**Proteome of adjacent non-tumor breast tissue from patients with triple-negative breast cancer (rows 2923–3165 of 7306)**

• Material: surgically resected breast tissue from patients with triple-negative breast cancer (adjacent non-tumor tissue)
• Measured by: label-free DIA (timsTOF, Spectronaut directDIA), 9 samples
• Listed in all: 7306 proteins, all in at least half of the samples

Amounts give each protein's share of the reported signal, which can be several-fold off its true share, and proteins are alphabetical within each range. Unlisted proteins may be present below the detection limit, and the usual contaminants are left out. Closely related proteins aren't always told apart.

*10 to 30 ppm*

| id | accession | description |
| --- | --- | --- |
| A0A384P5S9 | A0A384P5S9 | Spectrin alpha chain, non-erythrocytic 1 |
| A0A4P8J6J1 | A0A4P8J6J1 | IgG4_IGHV5-51 |
| A0A5C2FTG3 | A0A5C2FTG3 | IGL c248_light_IGKV1D-33_IGKJ3 |
| A0A5C2FUV2 | A0A5C2FUV2 | IGL c444_light_IGKV1-17_IGKJ2 |
| A0A5C2FUV7 | A0A5C2FUV7 | IGL c659_light_IGKV3-20_IGKJ4 |
| A0A5C2FWI2 | A0A5C2FWI2 | IGL c1299_light_IGKV3-15_IGKJ1 |
| A0A5C2G389 | A0A5C2G389 | IGL c3731_light_IGKV1D-39_IGKJ1 |
| A0A5C2G801 | A0A5C2G801 | IGL c3877_light_IGKV1-12_IGKJ5 |
| A0A5C2GAI0 | A0A5C2GAI0 | IGH + IGL c105_light_IGKV1D-13_IGKJ1 |
| A0A5C2GB21 | A0A5C2GB21 | IGH c513_heavy__IGHV4-31_IGHD3-22_IGHJ4 |
| A0A5C2GBI3 | A0A5C2GBI3 | IGH + IGL c392_heavy_IGHV1-18_IGHD3-9_IGHJ6 |
| A0A5C2GDN3 | A0A5C2GDN3 | IG c481_heavy_IGHV3-11_IGHD3-22_IGHJ4 |
| A0A5C2GF22 | A0A5C2GF22 | IG c1325_heavy_IGHV1-18_IGHD5-18_IGHJ4 |
| A0A5C2GH06 | A0A5C2GH06 | IGH + IGL c471_light_IGKV4-1_IGKJ3 |
| A0A5C2GI12 | A0A5C2GI12 | IG c983_heavy_IGHV4-39_IGHD1-7_IGHJ1 |
| A0A5C2GMS5 | A0A5C2GMS5 | IG c993_light_IGKV3-20_IGKJ3 |
| A0A5C2GMZ5 | A0A5C2GMZ5 | IG c855_heavy_IGHV3-23_IGHD1-26_IGHJ1 |
| A0A5C2GPN8 | A0A5C2GPN8 | IG c1158_heavy_IGHV3-48_IGHD7-27_IGHJ6 |
| A0A5C2GQ29 | A0A5C2GQ29 | IG c1318_heavy_IGHV6-1_IGHD4-23_IGHJ2 |
| A0A5C2GRJ5 | A0A5C2GRJ5 | IG c1513_heavy_IGHV3-7_IGHD2-2_IGHJ4 |
| A0A5C2GXD7 | A0A5C2GXD7 | IG c1267_heavy_IGHV1-69_IGHD3-9_IGHJ5 |
| A0A5C2GYF7 | A0A5C2GYF7 | IG c1647_heavy_IGHV3-23_IGHD5-24_IGHJ4 |
| A0A5C2H0S8 | A0A5C2H0S8 | IG c1548_light_IGKV1-9_IGKJ4 |
| A0A7S5C362 | A0A7S5C362 | IGH c3266_heavy_IGHV5-51_IGHD3-10_IGHJ3 |
| A0A7S5C5N4 | A0A7S5C5N4 | IGH c4137_heavy_IGHV5-51_IGHD5-12_IGHJ4 |
| A0A7S5EW21 | A0A7S5EW21 | IGH c4186_heavy_IGHV3-23_IGHD5-12_IGHJ5 |
| A0A7T0LNX4 | A0A7T0LNX4 | Immunglobulin heavy chain variable region |
| ABCF2 | Q9UG63 | ATP-binding cassette sub-family F member 2 |
| ABCF3 | Q9NUQ8 | ATP-binding cassette sub-family F member 3 |
| ABLIM3 | O94929 | Actin-binding LIM protein 3 |
| ACAD11 | Q709F0 | Acyl-CoA dehydrogenase family member 11 |
| ACSS3 | Q9H6R3 | Acyl-CoA synthetase short-chain family member 3, mitochondrial |
| AFDN | H0Y8U8 | Afadin |
| AGK | Q53H12 | Acylglycerol kinase, mitochondrial |
| AKR1B10 | O60218 | Aldo-keto reductase family 1 member B10 |
| ALDH1A2 | O94788 | Retinal dehydrogenase 2 |
| ALDH1A3 | P47895 | Retinaldehyde dehydrogenase 3 |
| ALDH1L2 | Q3SY69 | Mitochondrial 10-formyltetrahydrofolate dehydrogenase |
| AMPD2 | Q01433 | AMP deaminase 2 |
| ANK2 | A0A5F9ZGX3 | Ankyrin 2 |
| APOO | Q9BUR5 | MICOS complex subunit MIC26 |
| ARG1 | P05089 | Arginase-1 |
| ARHGAP4 | P98171 | Rho GTPase-activating protein 4 |
| ARHGEF1 | A0A8V8TMH9 | Rho guanine nucleotide exchange factor 1 |
| ARL2 | P36404 | ADP-ribosylation factor-like protein 2 |
| ARMC10 | Q8N2F6 | Armadillo repeat-containing protein 10 |
| ARRB1 | P49407 | Beta-arrestin-1 |
| ASMTL | O95671 | Probable bifunctional dTTP/UTP pyrophosphatase/methyltransferase protein |
| ASPSCR1 | Q9BZE9 | Tether containing UBX domain for GLUT4 |
| ATF6B | Q99941 | Cyclic AMP-dependent transcription factor ATF-6 beta |
| ATP6V1E1 | P36543 | V-type proton ATPase subunit E 1 |
| B2R8E4 | B2R8E4 | Protein phosphatase 1A |
| B3KNG6 | B3KNG6 | Calumenin |
| B3KRJ9 | B3KRJ9 | Splicing regulatory glutamine/lysine-rich protein 1 |
| B3KY79 | B3KY79 | Keratin, type II cytoskeletal 7 |
| B4DH07 | B4DH07 | Presequence protease, mitochondrial |
| B4DU91 | B4DU91 | cDNA FLJ55368, highly similar to Epsin-1 |
| B4E0K4 | B4E0K4 | cDNA FLJ58659, highly similar to Homo sapiens pre-B-cell leukemia transcription factor interacting protein 1 (PBXIP1), mRNA |
| B7ZAH9 | B7ZAH9 | N-acetyllactosamine synthase |
| BABAM1 | Q9NWV8 | BRISC and BRCA1-A complex member 1 |
| CADM1 | Q9BY67 | Cell adhesion molecule 1 |
| CALHM2 | Q9HA72 | Calcium homeostasis modulator protein 2 |
| CAMK1 | Q14012 | Calcium/calmodulin-dependent protein kinase type 1 |
| CAMK2G | H0Y6G2 | calcium/calmodulin-dependent protein kinase |
| CASP3 | P42574 | Caspase-3 |
| CEACAM5 | P06731 | Cell adhesion molecule CEACAM5 |
| CES2 | O00748 | Cocaine esterase |
| CETN2 | P41208 | Centrin-2 |
| CHDH | Q8NE62 | Choline dehydrogenase, mitochondrial |
| CHMP3 | Q9Y3E7 | Charged multivesicular body protein 3 |
| CHURC1-FNTB | B4DL54 | Protein farnesyltransferase subunit beta |
| CIAPIN1 | Q6FI81 | Anamorsin |
| CLC | Q05315 | Galectin-10 |
| CLEC14A | Q86T13 | C-type lectin domain family 14 member A |
| COMMD4 | Q9H0A8 | COMM domain-containing protein 4 |
| CORO2B | Q9UQ03 | Coronin-2B |
| COX1 | A0A023I8C2 | Cytochrome c oxidase subunit 1 |
| CPT1A | P50416 | Carnitine O-palmitoyltransferase 1, liver isoform |
| CPT2 | P23786 | Carnitine O-palmitoyltransferase 2, mitochondrial |
| CSNK1A1 | P48729 | Casein kinase I isoform alpha |
| CTSA | P10619 | Lysosomal protective protein |
| CUL9 | Q8IWT3 | Cullin-9 |
| DCAKD | Q8WVC6 | Dephospho-CoA kinase domain-containing protein |
| DCTN5 | Q9BTE1 | Dynactin subunit 5 |
| DCTPP1 | Q9H773 | dCTP pyrophosphatase 1 |
| DENND4C | Q5VZ89 | DENN domain-containing protein 4C |
| DENR | O43583 | Density-regulated protein |
| DMTN | Q08495 | Dematin |
| DNMT1 | P26358 | DNA (cytosine-5)-methyltransferase 1 |
| DYNC1LI1 | Q9Y6G9 | Cytoplasmic dynein 1 light intermediate chain 1 |
| ECI2 | O75521 | Enoyl-CoA delta isomerase 2 |
| EIF1AX | P47813 | Eukaryotic translation initiation factor 1A, X-chromosomal |
| ELMO1 | Q92556 | Engulfment and cell motility protein 1 |
| ENPEP | Q07075 | Glutamyl aminopeptidase |
| EOGT | Q5NDL2 | EGF domain-specific O-linked N-acetylglucosamine transferase |
| EPDR1 | Q9UM22 | Mammalian ependymin-related protein 1 |
| EPHX2 | P34913 | Bifunctional epoxide hydrolase 2 |
| EPS8 | Q12929 | Epidermal growth factor receptor kinase substrate 8 |
| FAF2 | Q96CS3 | FAS-associated factor 2 |
| FAM114A1 | Q8IWE2 | Protein NOXP20 |
| FAP | Q12884 | Prolyl endopeptidase FAP |
| FBXO22 | Q8NEZ5 | F-box only protein 22 |
| FCGBP | Q9Y6R7 | IgGFc-binding protein |
| FCN2 | Q15485 | Ficolin-2 |
| FDXR | A0A0A0MSZ4 | NADPH:adrenodoxin oxidoreductase, mitochondrial |
| FGF1 | P05230 | Fibroblast growth factor 1 |
| FKBP5 | Q13451 | Peptidyl-prolyl cis-trans isomerase FKBP5 |
| FMO1 | Q01740 | Flavin-containing monooxygenase 1 |
| FTO | Q9C0B1 | Alpha-ketoglutarate-dependent dioxygenase FTO |
| GALK2 | Q01415 | N-acetylgalactosamine kinase |
| GAMT | Q14353 | Guanidinoacetate N-methyltransferase |
| GFM1 | Q96RP9 | Elongation factor G, mitochondrial |
| GIT1 | A0A0C4DGN6 | GIT ArfGAP 1 |
| GLA | P06280 | Alpha-galactosidase A |
| GNMT | Q14749 | Glycine N-methyltransferase |
| GNPDA2 | Q8TDQ7 | Glucosamine-6-phosphate deaminase 2 |
| GOLT1B | Q9Y3E0 | Vesicle transport protein GOT1B |
| GOSR1 | O95249 | Golgi SNAP receptor complex member 1 |
| GRWD1 | Q9BQ67 | Glutamate-rich WD repeat-containing protein 1 |
| GSPT1 | P15170 | Eukaryotic peptide chain release factor GTP-binding subunit ERF3A |
| GUCY1B1 | Q02153 | Guanylate cyclase soluble subunit beta-1 |
| GULP1 | Q9UBP9 | PTB domain-containing engulfment adapter protein 1 |
| HACD2 | Q6Y1H2 | Very-long-chain (3R)-3-hydroxyacyl-CoA dehydratase 2 |
| HDAC6 | Q9UBN7 | Protein deacetylase HDAC6 |
| HDDC2 | Q7Z4H3 | 5'-deoxynucleotidase HDDC2 |
| HLA-DPA1 | P20036 | HLA class II histocompatibility antigen, DP alpha 1 chain |
| HNRNPLL | Q8WVV9 | Heterogeneous nuclear ribonucleoprotein L-like |
| HS1BP3 | Q53T59 | HCLS1-binding protein 3 |
| HSD17B11 | Q8NBQ5 | Estradiol 17-beta-dehydrogenase 11 |
| ICOSLG | O75144 | ICOS ligand |
| IFIT3 | O14879 | Interferon-induced protein with tetratricopeptide repeats 3 |
| IGBP1 | P78318 | Immunoglobulin-binding protein 1 |
| IL16 | Q14005 | Pro-interleukin-16 |
| ISCA2 | Q86U28 | Iron-sulfur cluster assembly 2 homolog, mitochondrial |
| JAK1 | P23458 | Tyrosine-protein kinase JAK1 |
| KIF13B | Q9NQT8 | Kinesin-like protein KIF13B |
| KIF1C | O43896 | Kinesin-like protein KIF1C |
| LBR | Q14739 | Delta(14)-sterol reductase LBR |
| LILRB5 | A0A0G2JMX5 | Leukocyte immunoglobulin like receptor B5 |
| LPA | P08519 | Apolipoprotein(a) |
| LZTFL1 | Q9NQ48 | Leucine zipper transcription factor-like protein 1 |
| MAGED2 | Q9UNF1 | Melanoma-associated antigen D2 |
| MAGT1 | Q9H0U3 | Dolichyl-diphosphooligosaccharide--protein glycosyltransferase subunit MAGT1 |
| MAN1C1 | Q9NR34 | Mannosyl-oligosaccharide 1,2-alpha-mannosidase IC |
| MAP3K20 | Q9NYL2 | Mitogen-activated protein kinase kinase kinase 20 |
| MAPK14 | L7RSM2 | Mitogen-activated protein kinase 14 |
| MED1 | Q15648 | Mediator of RNA polymerase II transcription subunit 1 |
| MPZ | A0A5F9ZI26 | Myelin protein P0 |
| MRPS23 | Q9Y3D9 | Small ribosomal subunit protein mS23 |
| MSI2 | Q96DH6 | RNA-binding protein Musashi homolog 2 |
| MTA1 | Q13330 | Metastasis-associated protein MTA1 |
| MTMR6 | Q9Y217 | Phosphatidylinositol-3,5-bisphosphate 3-phosphatase MTMR6 |
| MUC1 | P15941 | Mucin-1 |
| MUCL1 | Q96DR8 | Mucin-like protein 1 |
| MVB12A | Q96EY5 | Multivesicular body subunit 12A |
| MYBBP1A | Q9BQG0 | Myb-binding protein 1A |
| MYH14 | Q7Z406 | Myosin-14 |
| NBEAL2 | Q6ZNJ1 | Neurobeachin-like protein 2 |
| NDUFAF2 | Q8N183 | NADH dehydrogenase [ubiquinone] 1 alpha subcomplex assembly factor 2 |
| NEDD4L | Q96PU5 | E3 ubiquitin-protein ligase NEDD4-like |
| NTPCR | Q9BSD7 | Cancer-related nucleoside-triphosphatase |
| NUP107 | P57740 | Nuclear pore complex protein Nup107 |
| NUP98 | P52948 | Nuclear pore complex protein Nup98-Nup96 |
| NXN | Q6DKJ4 | Nucleoredoxin |
| OAF | Q86UD1 | Out at first protein homolog |
| OCIAD1 | Q9NX40 | OCIA domain-containing protein 1 |
| ODR4 | Q5SWX8 | Protein odr-4 homolog |
| P0DOX3 | P0DOX3 | Immunoglobulin delta heavy chain |
| PCDH1 | Q08174 | Protocadherin-1 |
| PDCD5 | O14737 | Programmed cell death protein 5 |
| PDIA5 | Q14554 | Protein disulfide-isomerase A5 |
| PDXDC1 | Q6P996 | Pyridoxal-dependent decarboxylase domain-containing protein 1 |
| PFDN1 | O60925 | Prefoldin subunit 1 |
| PFKFB2 | O60825 | 6-phosphofructo-2-kinase/fructose-2,6-bisphosphatase 2 |
| PI4KA | P42356 | Phosphatidylinositol 4-kinase alpha |
| PIAS4 | Q8N2W9 | E3 SUMO-protein ligase PIAS4 |
| PITPNB | P48739 | Phosphatidylinositol transfer protein beta isoform |
| PLAA | Q9Y263 | Phospholipase A-2-activating protein |
| PLEKHO2 | Q8TD55 | Pleckstrin homology domain-containing family O member 2 |
| PODXL | O00592 | Podocalyxin |
| POLDIP2 | Q9Y2S7 | Polymerase delta-interacting protein 2 |
| PPP1R9B | Q96SB3 | Neurabin-2 |
| PPP2R5D | Q14738 | Serine/threonine-protein phosphatase 2A 56 kDa regulatory subunit delta isoform |
| PPP6C | O00743 | Serine/threonine-protein phosphatase 6 catalytic subunit |
| PRAF2 | O60831 | PRA1 family protein 2 |
| PRNP | P04156 | Major prion protein |
| PROC | P04070 | Vitamin K-dependent protein C |
| PRPS2 | P11908 | Ribose-phosphate pyrophosphokinase 2 |
| PSIP1 | O75475 | PC4 and SFRS1-interacting protein |
| PTGS1 | P23219 | Prostaglandin G/H synthase 1 |
| PTPMT1 | Q8WUK0 | Phosphatidylglycerophosphatase and protein-tyrosine phosphatase 1 |
| PTPRG | P23470 | Receptor-type tyrosine-protein phosphatase gamma |
| PUDP | Q08623 | Pseudouridine-5'-phosphatase |
| PXDN | Q92626 | Peroxidasin homolog |
| PXN | P49023 | Paxillin |
| Q71V99 | Q71V99 | Peptidyl-prolyl cis-trans isomerase |
| Q9HBM8 | Q9HBM8 | 1-acylglycerol-3-phosphate O-acyltransferase |
| RAB3GAP2 | Q9H2M9 | Rab3 GTPase-activating protein non-catalytic subunit |
| RABEP1 | Q15276 | Rab GTPase-binding effector protein 1 |
| RABL6 | Q3YEC7 | Rab-like protein 6 |
| RAE1 | P78406 | mRNA export factor RAE1 |
| RANBP2 | P49792 | E3 SUMO-protein ligase RanBP2 |
| RDH14 | Q9HBH5 | Retinol dehydrogenase 14 |
| REXO2 | Q9Y3B8 | Oligoribonuclease, mitochondrial |
| RHEB | Q15382 | GTP-binding protein Rheb |
| RNF7 | Q9UBF6 | RING-box protein 2 |
| SCYL1 | Q96KG9 | N-terminal kinase-like protein |
| SEC24D | O94855 | Protein transport protein Sec24D |
| SEPTIN5 | Q99719 | Septin-5 |
| SERPINA5 | P05154 | Plasma serine protease inhibitor |
| SERPINB8 | P50452 | Serpin B8 |
| SGCE | A0A2R8Y4E3 | Epsilon-sarcoglycan |
| SHTN1 | A0MZ66 | Shootin-1 |
| SIGLEC1 | Q9BZZ2 | Sialoadhesin |
| SLC25A22 | Q9H936 | Mitochondrial glutamate carrier 1 |
| SLC29A1 | Q99808 | Equilibrative nucleoside transporter 1 |
| SLFN5 | Q08AF3 | Schlafen family member 5 |
| SMIM20 | Q8N5G0 | Small integral membrane protein 20 |
| SNRNP40 | Q96DI7 | U5 small nuclear ribonucleoprotein 40 kDa protein |
| SNX17 | Q15036 | Sorting nexin-17 |
| SPAG9 | O60271 | C-Jun-amino-terminal kinase-interacting protein 4 |
| SRSF10 | O75494 | Serine/arginine-rich splicing factor 10 |
| STK39 | Q9UEW8 | STE20/SPS1-related proline-alanine-rich protein kinase |
| STK4 | Q13043 | Serine/threonine-protein kinase 4 |
| SYNPO2 | Q9UMS6 | Synaptopodin-2 |
| TACSTD2 | C5IX07 | Tumor-associated calcium signal transducer 2 |
| TBC1D8B | Q0IIM8 | TBC1 domain family member 8B |
| TBXAS1 | P24557 | Thromboxane-A synthase |
| TCEAL3 | Q969E4 | Transcription elongation factor A protein-like 3 |
| TFAM | Q00059 | Transcription factor A, mitochondrial |
| TIMM22 | Q9Y584 | Mitochondrial import inner membrane translocase subunit Tim22 |
| TIMM8A | O60220 | Mitochondrial import inner membrane translocase subunit Tim8 A |
| TMCO1 | Q9UM00 | Calcium load-activated calcium channel |
| TMEM119 | Q4V9L6 | Transmembrane protein 119 |
| TMUB1 | Q9BVT8 | Transmembrane and ubiquitin-like domain-containing protein 1 |
| TNPO2 | O14787 | Transportin-2 |
| TPBG | Q13641 | Trophoblast glycoprotein |
| TPRKB | Q9Y3C4 | EKC/KEOPS complex subunit TPRKB |
| TRAPPC1 | Q9Y5R8 | Trafficking protein particle complex subunit 1 |
| UBE2L6 | O14933 | Ubiquitin/ISG15-conjugating enzyme E2 L6 |
| USP15 | Q9Y4E8 | Ubiquitin carboxyl-terminal hydrolase 15 |
| USP39 | Q53GS9 | Ubiquitin carboxyl-terminal hydrolase 39 |
| VPS51 | Q9UID3 | Vacuolar protein sorting-associated protein 51 homolog |